**Lipids in fructose medium conditioned by mouse primary hepatocytes compared with fresh medium**

Glucose-free DMEM with 10 mM fructose as the only sugar and 10% dialyzed fetal bovine serum was incubated for 24 hours with primary hepatocytes from C57BL/6 mice. It was compared with the same medium kept without cells. Hepatocytes metabolize fructose through ketohexokinase-C and can convert it into lipids that they export, including lysophosphatidylcholines and lipoprotein triglycerides.

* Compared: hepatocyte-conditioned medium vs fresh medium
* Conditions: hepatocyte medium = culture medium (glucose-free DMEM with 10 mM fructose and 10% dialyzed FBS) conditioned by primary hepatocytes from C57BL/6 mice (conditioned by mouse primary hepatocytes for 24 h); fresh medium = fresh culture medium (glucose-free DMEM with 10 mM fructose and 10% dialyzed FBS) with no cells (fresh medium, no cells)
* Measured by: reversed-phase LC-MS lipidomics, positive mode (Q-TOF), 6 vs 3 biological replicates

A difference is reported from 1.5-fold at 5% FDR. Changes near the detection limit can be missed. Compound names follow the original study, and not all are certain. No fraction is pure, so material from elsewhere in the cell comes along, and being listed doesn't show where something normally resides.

Of 16 compounds compared, 13 were higher and 1 lower in “hepatocyte medium” than in “fresh medium”.

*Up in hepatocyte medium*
name,fold change
TG 56:2,15x
LPC 22:6,11x
TG 50:3,7x
TG 52:3,6.4x
TG 18:0_18:1_18:1,2.5x
TG 16:0_18:1_22:0,2.5x
TG 16:0_18:0_18:1,2.4x
TG 52:2,2.3x
LPC 20:4,2.1x
LPC 18:2,2x
TG 16:0_16:1_18:1,2x
TG 16:0_16:0_18:1,1.7x

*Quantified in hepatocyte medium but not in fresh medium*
molecule,replicates detected
TG 56:8,6/6

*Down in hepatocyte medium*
molecule,fold change
LPC 18:1,1.6x

Most of the triglycerides measured and the polyunsaturated lysophosphatidylcholines (22:6, 20:4, 18:2) increased after conditioning by hepatocytes, with LPC 22:6 rising about elevenfold. LPC 18:1 fell modestly, so hepatocytes do not raise every lysophosphatidylcholine.